PA4520 (Probable chemotaxis transducer), Pseudomonas aeruginosa [Q9HVQ2]

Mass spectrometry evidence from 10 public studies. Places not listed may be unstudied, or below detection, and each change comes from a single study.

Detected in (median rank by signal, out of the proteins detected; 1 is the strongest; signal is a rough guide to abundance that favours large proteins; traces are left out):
- cultured cells (Pseudomonas aeruginosa with Pseudomonas phage phiKZ): #550 of 3300 (1 study)
- cultured cells: #1000 of 2800 (9 studies, middle half 840 to 1700)
- cultured cells (Pseudomonas aeruginosa with Pseudomonas phage WCHPA-P1): #2100 of 3400 (1 study)

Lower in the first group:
- 10 µM D3 vs DMSO [Pseudomonas aeruginosa PAO1 cells]: 1.8-fold (n=4)